**Tbx3 (T-box transcription factor TBX3) in Mus musculus [P70324]**

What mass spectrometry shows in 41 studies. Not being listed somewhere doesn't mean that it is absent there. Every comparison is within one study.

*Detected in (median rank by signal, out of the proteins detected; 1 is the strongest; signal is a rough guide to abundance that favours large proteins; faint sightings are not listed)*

MH22a cells [#2000 of 6300 (1 study)]
hepatoma cells [#2400 of 8600 (1 study)]
blastocyst [#2400 of 5200 (2 studies, 2200 to 2700)]
glomerular endothelial cells [#2100 of 4000 (1 study)]
CGR8 cells [#3100 of 6000 (1 study)]
pluripotent stem cells [#3300 of 7000 (1 study)]
embryonic stem cells [#3100 of 5900 (12 studies, middle half 2700 to 3400)]
glomerulus [#3300 of 6200 (4 studies, 2500 to 5000)]
Hepa 1-6 cells [#3900 of 7800 (1 study)]
liver [#4100 of 8600 (3 studies, 3700 to 6000)]
embryonic fibroblasts [#4500 of 9000 (1 study)]
glomeruli [#4900 of 9700 (1 study)]
kidney glomerulus [#4900 of 8800 (1 study)]
lung [#5000 of 8400 (3 studies, 3700 to 5200)]
NIH-3T3 cells [#4700 of 6800 (1 study)]

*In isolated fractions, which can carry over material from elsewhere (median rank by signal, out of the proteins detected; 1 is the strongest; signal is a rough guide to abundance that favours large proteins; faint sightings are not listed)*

embryonic stem cells, chromatin [#1300 of 5700 (2 studies, 610 to 2000)]
pluripotent stem cells, chromatin [#1500 of 5600 (1 study)]

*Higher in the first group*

2i + LIF medium vs serum + LIF medium — chromatin purified by SPACE from 46C mouse embryonic stem cells — 1.9-fold (n=2)
2i + LIF medium vs serum + LIF medium — 46C mouse embryonic stem cells — 2.1-fold (n=2)

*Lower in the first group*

24 h of epiblast-like cell induction vs untreated — mouse embryonic stem cells (E14TG2a) differentiated towards epiblast-like cells — 9-fold (n=4)
48 h of epiblast-like cell induction vs untreated — mouse embryonic stem cells (E14TG2a) differentiated towards epiblast-like cells — quantified only in 0 min (n=4)
72 h of epiblast-like cell induction vs untreated — mouse embryonic stem cells (E14TG2a) differentiated towards epiblast-like cells — quantified only in 0 min (n=4)
epiblast-like stem cells (72 h) vs 2iL ground state — mouse E14Tg2a embryonic stem cells — quantified only in 2iL ground state (n=3)
2iL to serum/LIF for 3 days vs 2iL — mouse E14Tg2a embryonic stem cells — quantified only in 2iL ground state (n=3)
2iL to serum/LIF for 7 days vs 2iL — mouse E14Tg2a embryonic stem cells — quantified only in 2iL ground state (n=3)
XO vs XX wild type — female 1.8 XX mouse embryonic stem cells — 2.9-fold (n=6)
Klhl13 and Dusp9 heterozygous deletion vs XX wild type — female 1.8 XX mouse embryonic stem cells — 1.9-fold (n=6)
48 h vs 0 h — mouse embryonic stem cell-derived gastruloids — quantified only in 0 h (n=3)
72 h vs 0 h — mouse embryonic stem cell-derived gastruloids — quantified only in 0 h (n=3)
96 h vs 0 h — mouse embryonic stem cell-derived gastruloids — quantified only in 0 h (n=3)
120 h vs 0 h — mouse embryonic stem cell-derived gastruloids — quantified only in 0 h (n=3)
6-AN/Cys@ZIF-8 (24 h) vs untreated — mouse Hepa1-6 hepatoma cells — 2.4-fold (n=4)

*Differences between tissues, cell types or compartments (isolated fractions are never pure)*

mesangial cells vs endothelial cells — Mus musculus — 1.5-fold lower (n=5)
podocytes vs endothelial cells — Mus musculus — quantified only in endothelial (n=5)

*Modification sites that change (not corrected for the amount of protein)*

S369 and/or S373 phosphorylation (P70324): TNF vs untreated, both insulin-stimulated — mouse 3T3-L1 adipocytes differentiated in culture — 2-fold higher (n=4)
S369 and/or S373 phosphorylation (P70324): TNF vs untreated, both unstimulated — mouse 3T3-L1 adipocytes differentiated in culture — 2.2-fold higher (n=4)
S373 phosphorylation (P70324): HBSS starvation (1 h) vs fed DMEM, in ULK1-re-expressing cells — ULK1/ULK2 double knockout mouse embryonic fibroblasts — 2-fold lower (n=5)
S407 phosphorylation (P70324): 450 mOsm/l medium vs 350 mOsm/l control, both at 37 °C — quiescent primary lung fibroblasts from mice, grown to confluence in culture — 1.5-fold higher (n=2)
S407 phosphorylation (P70324): 32 °C vs 37 °C, both in 350 mOsm/l medium — quiescent primary lung fibroblasts from mice, grown to confluence in culture — 2.1-fold higher (n=2)
S432 phosphorylation (P70324): HBSS starvation (1 h) vs fed DMEM, in ULK1-re-expressing cells — ULK1/ULK2 double knockout mouse embryonic fibroblasts — 2.6-fold lower (n=5)
S432 phosphorylation (P70324): long-acting glucagon analogue vs vehicle, chow diet — liver of mice — 2.3-fold lower (n=4)
S435 phosphorylation (P70324): HBSS starvation (1 h) vs fed DMEM, in ULK1-re-expressing cells — ULK1/ULK2 double knockout mouse embryonic fibroblasts — 1.9-fold lower (n=5)
S435 phosphorylation (P70324): 24 h of epiblast-like cell induction vs untreated — mouse embryonic stem cells (E14TG2a) differentiated towards epiblast-like cells — 8-fold lower (n=4)
S438 phosphorylation (P70324): long-acting glucagon analogue vs vehicle, chow diet — liver of mice — 2.7-fold lower (n=4)
S456 phosphorylation (P70324): HBSS starvation (1 h) vs fed DMEM, in ULK1-re-expressing cells — ULK1/ULK2 double knockout mouse embryonic fibroblasts — 2-fold lower (n=5)
S685 phosphorylation (UID43508): 0.1 Gy X-rays vs unirradiated, 0.5 h after irradiation — mouse IB10 embryonic stem cells — 2-fold lower (n=6)